LOC100284590 Patellin-1, Zea mays

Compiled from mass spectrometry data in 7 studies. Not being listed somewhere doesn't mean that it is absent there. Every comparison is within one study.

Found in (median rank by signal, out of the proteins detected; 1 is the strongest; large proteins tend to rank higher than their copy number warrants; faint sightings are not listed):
- root (Zea mays with Herbaspirillum seropedicae): #110 of 1000 (1 study)
- root: #270 of 1600 (4 studies, 170 to 580)
- leaf: #680 of 1500 (1 study)

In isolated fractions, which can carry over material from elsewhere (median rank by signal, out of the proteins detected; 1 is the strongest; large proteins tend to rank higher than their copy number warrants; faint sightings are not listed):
- root apoplast, apoplastic fluid: #200 of 1200 (1 study)
- leaf, depleted of abundant proteins: #280 of 2100 (1 study)

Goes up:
- low nitrogen (10% N) vs high nitrogen (100% N), in leaves of popcorn inbred line L80 (low nitrogen use efficiency) at V6 stage: 1.7-fold (n=3)

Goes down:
- PEG osmotic stress vs control in tolerant line, in leaves of popcorn maize seedlings of the osmotic-tolerant inbred line 1824-2: 1.5-fold (n=3)